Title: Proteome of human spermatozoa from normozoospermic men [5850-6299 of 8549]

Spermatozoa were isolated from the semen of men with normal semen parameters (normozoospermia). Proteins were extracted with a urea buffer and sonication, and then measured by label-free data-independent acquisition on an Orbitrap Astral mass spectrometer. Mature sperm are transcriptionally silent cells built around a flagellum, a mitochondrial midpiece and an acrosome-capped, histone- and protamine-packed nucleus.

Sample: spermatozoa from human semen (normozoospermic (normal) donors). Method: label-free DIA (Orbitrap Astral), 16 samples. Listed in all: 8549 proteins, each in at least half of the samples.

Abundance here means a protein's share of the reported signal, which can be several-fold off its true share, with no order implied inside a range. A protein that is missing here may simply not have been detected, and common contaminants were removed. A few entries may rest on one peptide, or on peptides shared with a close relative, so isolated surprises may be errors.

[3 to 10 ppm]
symbol,protein
ABCD1,ATP-binding cassette sub-family D member 1
ABHD13,Protein ABHD13
ABI1,Abl interactor 1
ACSS1,"Acetyl-coenzyme A synthetase 2-like, mitochondrial"
ACSS3,"Acyl-CoA synthetase short-chain family member 3, mitochondrial"
ADAM20,Disintegrin and metalloproteinase domain-containing protein 20
ADISSP,Adipose-secreted signaling protein
AFAP1,Actin filament-associated protein 1
AFAP1L2,Actin filament-associated protein 1-like 2
AFF4,AF4/FMR2 family member 4
AGFG1,Arf-GAP domain and FG repeat-containing protein 1
AGO2,Protein argonaute-2
AIF1L,Allograft inflammatory factor 1-like
AKAP11,A-kinase anchor protein 11
ALCAM,CD166 antigen
ALKBH4,Alpha-ketoglutarate-dependent dioxygenase alkB homolog 4
ANAPC7,Anaphase-promoting complex subunit 7
ANGEL2,Protein angel homolog 2
ANKHD1,Ankyrin repeat and KH domain-containing protein 1
ANKRD27,Ankyrin repeat domain-containing protein 27
ANKZF1,tRNA endonuclease ANKZF1
APBB1,Amyloid beta precursor protein binding family B member 1
APH1A,Gamma-secretase subunit APH-1A
APOB,Apolipoprotein B-100
ARFIP2,Arfaptin-2
ARHGAP12,Rho GTPase-activating protein 12
ARHGAP26,Rho GTPase-activating protein 26
ARHGEF10,Rho guanine nucleotide exchange factor 10
AS3MT,Arsenite methyltransferase
ASB3,Ankyrin repeat and SOCS box protein 3
ASF1A,Histone chaperone ASF1A
ASXL1,Polycomb group protein ASXL1
ATR,Serine/threonine-protein kinase ATR
AVEN,Cell death regulator Aven
B3GALNT1,"UDP-GalNAc:beta-1,3-N-acetylgalactosaminyltransferase 1"
B3GNT9,"UDP-GlcNAc:betaGal beta-1,3-N-acetylglucosaminyltransferase 9"
B4GAT1,"Beta-1,4-glucuronyltransferase 1"
BCAM,Basal cell adhesion molecule
BCAS2,Pre-mRNA-splicing factor SPF27
BIN1,Myc box-dependent-interacting protein 1
BLOC1S2,Biogenesis of lysosome-related organelles complex 1 subunit 2
BRD4,Bromodomain-containing protein 4
BTBD1,BTB/POZ domain-containing protein 1
C1orf141,Uncharacterized protein C1orf141
C1R,Complement C1r subcomponent
C4orf33,UPF0462 protein C4orf33
C6orf118,Uncharacterized protein C6orf118
C7orf57,Uncharacterized protein C7orf57
CA11,Carbonic anhydrase-related protein 11
CAPSL,Calcyphosin-like protein
CBFB,Core-binding factor subunit beta
CC2D1B,Coiled-coil and C2 domain-containing protein 1B
CCDC182,Coiled-coil domain-containing protein 182
CCDC54,Coiled-coil domain-containing protein 54
CCDC70,Coiled-coil domain-containing protein 70
CCDC87,Coiled-coil domain-containing protein 87
CCDC93,Coiled-coil domain-containing protein 93
CCN5,CCN family member 5
CCPG1,Cell cycle progression protein 1
CDKL3,Cyclin-dependent kinase-like 3
CEP170P1,Cep170-like protein
CEP43,Centrosomal protein 43
CEP72,Centrosomal protein of 72 kDa
CEP78,Centrosomal protein of 78 kDa
CES4A,Carboxylesterase 4A
CFAP144,Cilia- and flagella-associated protein 144
CFAP418,Cilia- and flagella-associated protein 418
CFI,Complement factor I
CGN,Cingulin
CHMP7,Charged multivesicular body protein 7
CHST11,Carbohydrate sulfotransferase 11
CHSY1,Chondroitin sulfate synthase 1
CLASP2,CLIP-associating protein 2
CLEC12A,C-type lectin domain family 12 member A
CLN6,Ceroid-lipofuscinosis neuronal protein 6
CNKSR1,Connector enhancer of kinase suppressor of ras 1
CNN3,Calponin-3
COL4A2,Collagen alpha-2(IV) chain
COL4A6,Collagen alpha-6(IV) chain
COMMD1,COMM domain-containing protein 1
COMMD10,COMM domain-containing protein 10
COMMD9,COMM domain-containing protein 9
COQ6,"Ubiquinone biosynthesis monooxygenase COQ6, mitochondrial"
COX15,Heme A synthase COX15
CRLS1,Cardiolipin synthase (CMP-forming)
CSNK1A1L,Casein kinase I isoform alpha-like
CTSS,Cathepsin S
CTU1,Cytoplasmic tRNA 2-thiolation protein 1
CYB5R4,Cytochrome b5 reductase 4
CYTH1,Cytohesin-1
DAG1,Dystroglycan 1
DAW1,Dynein assembly factor with WD repeat domains 1
DCAF5,DDB1- and CUL4-associated factor 5
DCP1B,mRNA-decapping enzyme 1B
DCST2,DC-STAMP domain-containing protein 2
DCTPP1,dCTP pyrophosphatase 1
DCUN1D5,DCN1-like protein 5
DDX19B,ATP-dependent RNA helicase DDX19B
DDX23,Probable ATP-dependent RNA helicase DDX23
DEFB123,Beta-defensin 123
DENND4B,DENN domain-containing protein 4B
DGAT1,Diacylglycerol O-acyltransferase 1
DGCR6,Protein DGCR6
DKC1,H/ACA ribonucleoprotein complex subunit DKC1
DKK3,Dickkopf-related protein 3
DMAP1,DNA methyltransferase 1-associated protein 1
DNAAF10,Dynein axonemal assembly factor 10
DNAAF8,Dynein axonemal assembly factor 8
DNASE1L3,Deoxyribonuclease gamma
DOCK2,Dedicator of cytokinesis protein 2
DUS3L,tRNA-dihydrouridine(47) synthase [NAD(P)(+)]-like
DYM,Dymeclin
EBAG9,Receptor-binding cancer antigen expressed on SiSo cells
EEF2KMT,Protein-lysine N-methyltransferase EEF2KMT
EFS,Embryonal Fyn-associated substrate
EHF,ETS homologous factor
EHHADH,Peroxisomal bifunctional enzyme
EIF2D,Eukaryotic translation initiation factor 2D
EIF2S3B,Eukaryotic translation initiation factor 2 subunit 3B
ELOVL7,Very long chain fatty acid elongase 7
ENTHD1,ENTH domain-containing protein 1
EPN3,Epsin-3
EPS8,Epidermal growth factor receptor kinase substrate 8
ESPN,Espin
EXOSC2,Exosome complex component RRP4
EXOSC3,Exosome complex component RRP40
EXTL2,Exostosin-like 2
F2,Prothrombin
FAM185A,Protein FAM185A
FAM20A,Pseudokinase FAM20A
FAM241A,Uncharacterized protein FAM241A
FANCD2OS,FANCD2 opposite strand protein
FANK1,Fibronectin type 3 and ankyrin repeat domains protein 1
FASTKD5,"FAST kinase domain-containing protein 5, mitochondrial"
FBL,rRNA 2'-O-methyltransferase fibrillarin
FBLN5,Fibulin-5
FBXO3,F-box only protein 3
FCAR,Immunoglobulin alpha Fc receptor
FCHSD1,F-BAR and double SH3 domains protein 1
FEN1,Flap endonuclease 1
FHAD1,Forkhead-associated domain-containing protein 1
FHOD1,FH1/FH2 domain-containing protein 1
FKBP15,FK506-binding protein 15
FKBP1A,Peptidyl-prolyl cis-trans isomerase FKBP1A
FLCN,Folliculin
FNDC3A,Fibronectin type-III domain-containing protein 3A
FXYD3,FXYD domain-containing ion transport regulator 3
G3BP2,Ras GTPase-activating protein-binding protein 2
GALNT2,Polypeptide N-acetylgalactosaminyltransferase 2
GAN,Gigaxonin
GIMAP5,GTPase IMAP family member 5
GIPC1,PDZ domain-containing protein GIPC1
GKAP1,G kinase-anchoring protein 1
GLCE,D-glucuronyl C5-epimerase
GLE1,mRNA export factor GLE1
GLS,"Glutaminase kidney isoform, mitochondrial"
GNAZ,Guanine nucleotide-binding protein G(z) subunit alpha
GNG2,Guanine nucleotide-binding protein G(I)/G(S)/G(O) subunit gamma-2
GOLGA2,Golgin subfamily A member 2
GOLGA6D,Golgin subfamily A member 6D
GOLGA8A/GOLGA8B,Golgin subfamily A member 8A
GOLGB1,Golgin subfamily B member 1
GOLM1,Golgi membrane protein 1
GPD1,"Glycerol-3-phosphate dehydrogenase [NAD(+)], cytoplasmic"
GPN3,GPN-loop GTPase 3
GRWD1,Glutamate-rich WD repeat-containing protein 1
GTF3C6,General transcription factor 3C polypeptide 6
H1-3,Histone H1.3
HDGFL2,Hepatoma-derived growth factor-related protein 2
HDHD3,Haloacid dehalogenase-like hydrolase domain-containing protein 3
HEMK2,Methyltransferase HEMK2
HIF1AN,Hypoxia-inducible factor 1-alpha inhibitor
HIGD2A,"HIG1 domain family member 2A, mitochondrial"
HOOK3,Protein Hook homolog 3
HRG,Histidine-rich glycoprotein
HSD17B6,17-beta-hydroxysteroid dehydrogenase type 6
ICMT,Protein-S-isoprenylcysteine O-methyltransferase
IFIT1,Antiviral innate immune response effector IFIT1
IFITM3,Interferon-induced transmembrane protein 3
IGF2BP1,Insulin-like growth factor 2 mRNA-binding protein 1
IGFBP2,Insulin-like growth factor-binding protein 2
IL1RAP,Interleukin-1 receptor accessory protein
IMPA2,Inositol monophosphatase 2
INHBB,Inhibin beta B chain
INSR,Insulin receptor
IRAK1,Interleukin-1 receptor-associated kinase 1
ITFG2,KICSTOR complex protein ITFG2
KATNIP,Katanin-interacting protein
KHDRBS3,"KH domain-containing, RNA-binding, signal transduction-associated protein 3"
KIF17,Kinesin-like protein KIF17
KIF3B,Kinesin-like protein KIF3B
KLHDC3,Kelch domain-containing protein 3
KLHDC9,Kelch domain-containing protein 9
KLHL14,Kelch-like protein 14
KTI12,Protein KTI12 homolog
LAMA1,Laminin subunit alpha-1
LCN15,Lipocalin-15
LDLRAP1,Low density lipoprotein receptor adapter protein 1
LEMD3,Inner nuclear membrane protein Man1
LENG9,Leukocyte receptor cluster member 9
LHFPL2,LHFPL tetraspan subfamily member 2 protein
LIAS,"Lipoyl synthase, mitochondrial"
LMBRD2,G-protein coupled receptor-associated protein LMBRD2
LRCH3,DISP complex protein LRCH3
LRCH4,Leucine-rich repeat and calponin homology domain-containing protein 4
LRRC46,Leucine-rich repeat-containing protein 46
LRRC8C,Volume-regulated anion channel subunit LRRC8C
LTBP3,Latent-transforming growth factor beta-binding protein 3
MACROD2,ADP-ribose glycohydrolase MACROD2
MACROH2A2,Core histone macro-H2A.2
MAP2K7,Dual specificity mitogen-activated protein kinase kinase 7
MAPK7,Mitogen-activated protein kinase 7
MAPKAP1,Target of rapamycin complex 2 subunit MAPKAP1
MARCHF8,E3 ubiquitin-protein ligase MARCHF8
MARK1,Serine/threonine-protein kinase MARK1
MARS2,"Methionine--tRNA ligase, mitochondrial"
MCM3,DNA replication licensing factor MCM3
MED7,Mediator of RNA polymerase II transcription subunit 7
MEMO1,Protein MEMO1
MEST,Mesoderm-specific transcript homolog protein
METTL26,Methyltransferase-like 26
MGMT,Methylated-DNA--protein-cysteine methyltransferase
MIB1,E3 ubiquitin-protein ligase MIB1
MICAL3,[F-actin]-monooxygenase MICAL3
MICU1,"Calcium uptake protein 1, mitochondrial"
MIIP,Migration and invasion-inhibitory protein
MMADHC,Cobalamin trafficking protein CblD
MRPL37,Large ribosomal subunit protein mL37
MRPS18B,Small ribosomal subunit protein mS40
MRPS34,Small ribosomal subunit protein mS34
MRTFB,Myocardin-related transcription factor B
MSH2,DNA mismatch repair protein Msh2
MTA2,Metastasis-associated protein MTA2
MTFR1L,Mitochondrial fission regulator 1-like
MTMR14,"Phosphatidylinositol-3,5-bisphosphate 3-phosphatase MTMR14"
MTMR3,"Phosphatidylinositol-3,5-bisphosphate 3-phosphatase MTMR3"
MTR,Methionine synthase
MTRES1,Mitochondrial transcription rescue factor 1
MUC1,Mucin-1
MUC15,Mucin-15
MYH1/MYH8/MYH2,Myosin-1
MYO18B,Unconventional myosin-XVIIIb
NDOR1,NADPH-dependent diflavin oxidoreductase 1
NECTIN3,Nectin-3
NELFCD,Negative elongation factor C/D
NEURL1,E3 ubiquitin-protein ligase NEURL1
NEURL4,Neuralized-like protein 4
NMI,N-myc-interactor
NOC4L,Nucleolar complex protein 4 homolog
NOL9,Polynucleotide 5'-hydroxyl-kinase NOL9
NOX1,NADPH oxidase 1
NSD3,Histone-lysine N-methyltransferase NSD3
NSUN4,5-cytosine rRNA methyltransferase NSUN4
NSUN7,Putative methyltransferase NSUN7
NUDT21,Cleavage and polyadenylation specificity factor subunit 5
NUMA1,Nuclear mitotic apparatus protein 1
OPHN1,Oligophrenin-1
ORC4,Origin recognition complex subunit 4
OXNAD1,Oxidoreductase NAD-binding domain-containing protein 1
P3H1,Prolyl 3-hydroxylase 1
PAN3,PAN2-PAN3 deadenylation complex subunit PAN3
PARP14,Protein mono-ADP-ribosyltransferase PARP14
PATJ,InaD-like protein
PAXX,Protein PAXX
PCDH11X/PCDH11Y,Protocadherin-11 X-linked
PCNX4,Pecanex-like protein 4
PDGFC,Platelet-derived growth factor C
PDXP,Chronophin
PERP,p53 apoptosis effector related to PMP-22
PEX12,Peroxisome assembly protein 12
PEX14,Peroxisomal membrane protein PEX14
PEX7,Peroxisomal targeting signal 2 receptor
PGLYRP2,N-acetylmuramoyl-L-alanine amidase
PHF8,Histone lysine demethylase PHF8
PHLPP1,PH domain leucine-rich repeat-containing protein phosphatase 1
PICALM,Phosphatidylinositol-binding clathrin assembly protein
PIGN,GPI ethanolamine phosphate transferase 1
PIH1D1,PIH1 domain-containing protein 1
PIK3C2B,Phosphatidylinositol 4-phosphate 3-kinase C2 domain-containing subunit beta
PINLYP,phospholipase A2 inhibitor and Ly6/PLAUR domain-containing protein
PIP5K1B,Phosphatidylinositol 4-phosphate 5-kinase type-1 beta
PIR,Pirin
PITPNM1,Membrane-associated phosphatidylinositol transfer protein 1
PKP1,Plakophilin-1
PLA2G15,Lysosomal phospholipase A and acyltransferase
PLCG1,"1-phosphatidylinositol 4,5-bisphosphate phosphodiesterase gamma-1"
PLEKHA1,Pleckstrin homology domain-containing family A member 1
PML,Protein PML
PMM1,Phosphomannomutase 1
PNMT,Phenylethanolamine N-methyltransferase
PNP,Purine nucleoside phosphorylase
POLD2,DNA polymerase delta subunit 2
POLI,DNA polymerase iota
PP2D1,Protein phosphatase 2C-like domain-containing protein 1
PRKCE,Protein kinase C epsilon type
PRMT9,Protein arginine N-methyltransferase 9
PVR,Poliovirus receptor
PYCR2,Pyrroline-5-carboxylate reductase 2
QRSL1,"Glutamyl-tRNA(Gln) amidotransferase subunit A, mitochondrial"
R3HCC1,R3H and coiled-coil domain-containing protein 1
RAB11FIP5,Rab11 family-interacting protein 5
RANBP2,E3 SUMO-protein ligase RanBP2
RARRES2,Retinoic acid receptor responder protein 2
RCE1,CAAX prenyl protease 2
RECQL,ATP-dependent DNA helicase Q1
RENBP,N-acylglucosamine 2-epimerase
RERE,Arginine-glutamic acid dipeptide repeats protein
RIC8B,Chaperone Ric-8B
RICTOR,Rapamycin-insensitive companion of mTOR
RIDA,2-iminobutanoate/2-iminopropanoate deaminase
RNASE11,Putative inactive ribonuclease 11
RNASE12,Probable inactive ribonuclease-like protein 12
RNASEL,2-5A-dependent ribonuclease
RNLS,Renalase
RPA1,Replication protein A 70 kDa DNA-binding subunit
RPA2,Replication protein A 32 kDa subunit
RPAP3,RNA polymerase II-associated protein 3
RPS29,Small ribosomal subunit protein uS14
RPS6KB2,Ribosomal protein S6 kinase beta-2
RTN1,Reticulon-1
SAC3D1,SAC3 domain-containing protein 1
SAFB,Scaffold attachment factor B1
SCARB1,Scavenger receptor class B member 1
SCEL,Sciellin
SCGB1D2,Secretoglobin family 1D member 2
SDC2,Syndecan-2
SDC4,Syndecan-4
SELENOS,Selenoprotein S
SEMA4B,Semaphorin-4B
SERAC1,Protein SERAC1
SERPINA3,Alpha-1-antichymotrypsin
SERPINB9,Serpin B9
SERPINI1,Neuroserpin
SF3A1,Splicing factor 3A subunit 1
SGK3,Serine/threonine-protein kinase Sgk3
SGPP1,Sphingosine-1-phosphate phosphatase 1
SH3BP4,SH3 domain-binding protein 4
SHKBP1,SH3KBP1-binding protein 1
SHMT2,"Serine hydroxymethyltransferase, mitochondrial"
SLC12A2,Solute carrier family 12 member 2
SLC13A2,Solute carrier family 13 member 2
SLC25A28,Mitoferrin-2
SLC26A6,Solute carrier family 26 member 6
SLC2A1,"Solute carrier family 2, facilitated glucose transporter member 1"
SLC30A4,Probable proton-coupled zinc antiporter SLC30A4
SLC35C2,Solute carrier family 35 member C2
SLC37A2,Glucose-6-phosphate exchanger SLC37A2
SLC39A11,Zinc transporter ZIP11
SLC39A13,Zinc transporter ZIP13
SLC39A7,Zinc transporter SLC39A7
SLC50A1,Sugar transporter SWEET1
SLC5A1,Sodium/glucose cotransporter 1
SLC9B2,Sodium/hydrogen exchanger 9B2
SLCO2A1,Solute carrier organic anion transporter family member 2A1
SLMAP,Sarcolemmal membrane-associated protein
SMARCA4,SWI/SNF-related matrix-associated actin-dependent regulator of chromatin subfamily A member 4
SMC2,Structural maintenance of chromosomes protein 2
SMG5,Nonsense-mediated mRNA decay factor SMG5
SNAP25,Synaptosomal-associated protein 25
SNAPIN,SNARE-associated protein Snapin
SNRPF,Small nuclear ribonucleoprotein F
SNX12,Sorting nexin-12
SON,Protein SON
SORL1,Sortilin-related receptor
SOS2,Son of sevenless homolog 2
SPAG11A,Sperm-associated antigen 11A
SPATC1L,Speriolin-like protein
SPNS1,Protein spinster homolog 1
SRP9,Signal recognition particle 9 kDa protein
SRRM5,Serine/arginine repetitive matrix protein 5
SRSF9,Serine/arginine-rich splicing factor 9
ST3GAL6,"Type 2 lactosamine alpha-2,3-sialyltransferase"
ST7,Suppressor of tumorigenicity 7 protein
STING1,Stimulator of interferon genes protein
STS,Steryl-sulfatase
STX17,Syntaxin-17
SUGP1,SURP and G-patch domain-containing protein 1
SUN1,SUN domain-containing protein 1
TAF7,Transcription initiation factor TFIID subunit 7
TASOR,Protein TASOR
TAX1BP3,Tax1-binding protein 3
TBC1D2B,TBC1 domain family member 2B
TBC1D3D/TBC1D3I/TBC1D3E/…,TBC1 domain family member 3D
TBC1D9,TBC1 domain family member 9
TBL1XR1,F-box-like/WD repeat-containing protein TBL1XR1
TBXAS1,Thromboxane-A synthase
TGM4,Protein-glutamine gamma-glutamyltransferase 4
THBS2,Thrombospondin-2
TIAL1,Nucleolysin TIAR
TIE1,Tyrosine-protein kinase receptor Tie-1
TIMM13,Mitochondrial import inner membrane translocase subunit Tim13
TIMM21,Mitochondrial import inner membrane translocase subunit Tim21
TIMMDC1,"Complex I assembly factor TIMMDC1, mitochondrial"
TIMP4,Metalloproteinase inhibitor 4
TLR5,Toll-like receptor 5
TMC7,Transmembrane channel-like protein 7
TMEM106B,Transmembrane protein 106B
TMEM115,Transmembrane protein 115
TMEM161B,Transmembrane protein 161B
TMEM175,Endosomal/lysosomal proton channel TMEM175
TMEM192,Transmembrane protein 192
TMEM225B,Transmembrane protein 225B
TMEM35B,Transmembrane protein 35B
TNNC1,"Troponin C, slow skeletal and cardiac muscles"
TOP1,DNA topoisomerase 1
TOP2B,DNA topoisomerase 2-beta
TOPBP1,DNA topoisomerase 2-binding protein 1
TOR4A,Torsin-4A
TRA2A,Transformer-2 protein homolog alpha
TRAPPC6A,Trafficking protein particle complex subunit 6A
TRAPPC6B,Trafficking protein particle complex subunit 6B
TRIM38,E3 ubiquitin-protein ligase TRIM38
TRIM68,E3 ubiquitin-protein ligase TRIM68
TRMT11,tRNA (guanine(10)-N(2))-methyltransferase TRMT11
TRPM6,Transient receptor potential cation channel subfamily M member 6
TRPT1,tRNA 2'-phosphotransferase 1
TSC22D2,TSC22 domain family protein 2
TSSK3,Testis-specific serine/threonine-protein kinase 3
TTLL10,Inactive polyglycylase TTLL10
TUT4,Terminal uridylyltransferase 4
UBAP2L,Ubiquitin-associated protein 2-like
UBE2G2,Ubiquitin-conjugating enzyme E2 G2
UBTD1,Ubiquitin domain-containing protein 1
UBXN8,UBX domain-containing protein 8
UCK2,Uridine-cytidine kinase 2
UHMK1,Serine/threonine-protein kinase Kist
UNC93B1,Protein unc-93 homolog B1
UROD,Uroporphyrinogen decarboxylase
USP16,Ubiquitin carboxyl-terminal hydrolase 16
USP6,Ubiquitin carboxyl-terminal hydrolase 6
UTRN,Utrophin
VCPKMT,Protein N-lysine methyltransferase METTL21D
VSTM2L,V-set and transmembrane domain-containing protein 2-like protein
WASF2,Actin-binding protein WASF2
WDR47,WD repeat-containing protein 47
WDR48,WD repeat-containing protein 48
WNK3,Serine/threonine-protein kinase WNK3
WNK4,Serine/threonine-protein kinase WNK4
WSCD1,Sialate:O-sulfotransferase 1
YIPF2,Protein YIPF2
YPEL5,Protein yippee-like 5
ZBTB26,Zinc finger and BTB domain-containing protein 26
ZC3HAV1L,Zinc finger CCCH-type antiviral protein 1-like
ZDHHC17,Palmitoyltransferase ZDHHC17
ZDHHC2,Palmitoyltransferase ZDHHC2
ZDHHC5,Palmitoyltransferase ZDHHC5
ZFAND1,AN1-type zinc finger protein 1
ZFYVE16,Zinc finger FYVE domain-containing protein 16
ZNG1A,Zinc-regulated GTPase metalloprotein activator 1A
ZNRF2,E3 ubiquitin-protein ligase ZNRF2